Lysophosphatidylcholine species in human ARPE-19 retinal pigment epithelial cells

ARPE-19 is a widely used human retinal pigment epithelium cell line. These cells were transfected with a non-targeting control siRNA, and their lysophosphatidylcholine (LPC) species were quantified by targeted LC-MS/MS with multiple reaction monitoring; values are shown as shares of the total measured LPC. LPCs are phospholipids with a single fatty acyl chain, formed when phospholipases remove one chain from phosphatidylcholine.

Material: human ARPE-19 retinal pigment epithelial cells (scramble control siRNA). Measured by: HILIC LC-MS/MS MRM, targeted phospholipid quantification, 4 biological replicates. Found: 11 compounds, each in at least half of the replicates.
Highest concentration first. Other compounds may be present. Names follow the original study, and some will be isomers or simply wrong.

- LPC 18:0
- LPC 18:1
- LPC 20:4
- LPC 16:1
- LPC 20:3
- LPC 18:2
- LPC 20:1
- LPC 20:0
- LPC 20:2
- LPC 20:5
- LPC 18:3

Stearoyl (18:0) and oleoyl (18:1) LPC account for most of the measured LPC, with arachidonoyl LPC (20:4) well behind. The targeted panel does not include LPC 16:0, usually a major LPC species, so this ranking covers only the species that were monitored.